== Primary neonatal rat cardiomyocytes treated with the PARP1 degrader iRucaparib-AP5 versus vehicle ==

iRucaparib-AP5 is a degrader built on the PARP inhibitor rucaparib and linked to a recruiter of an E3 ubiquitin ligase, so it marks PARP1 for destruction by the proteasome. Removing PARP1 this way blocks its catalytic activity without trapping it on DNA, which ordinary PARP inhibitors do. Cultured neonatal rat cardiomyocytes were given the compound or DMSO vehicle for 24 hours, and whole-cell proteins were compared.

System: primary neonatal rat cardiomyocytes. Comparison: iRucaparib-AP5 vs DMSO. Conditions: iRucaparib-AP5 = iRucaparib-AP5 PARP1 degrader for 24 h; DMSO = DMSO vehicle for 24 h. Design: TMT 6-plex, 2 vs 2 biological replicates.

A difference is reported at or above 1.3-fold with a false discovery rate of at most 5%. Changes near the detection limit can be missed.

Of 5465 proteins compared, none was higher and 2 lower in “iRucaparib-AP5” than in “DMSO”.

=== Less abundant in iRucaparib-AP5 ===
* Parp1 – Poly [ADP-ribose] polymerase 1 [P27008] | 3.5×, q=0.01
* Parp3 – Q5U2U3_RAT Poly (ADP-ribose) polymerase family, member 3 [Q5U2U3] | 2.5×, q=0.007

Apart from PARP1 itself, PARP3 falls, and less strongly. Rucaparib binds other PARP family members, so the drop in PARP3 may be a related off-target effect. The median change in every cellular compartment is zero, which fits a highly selective degrader.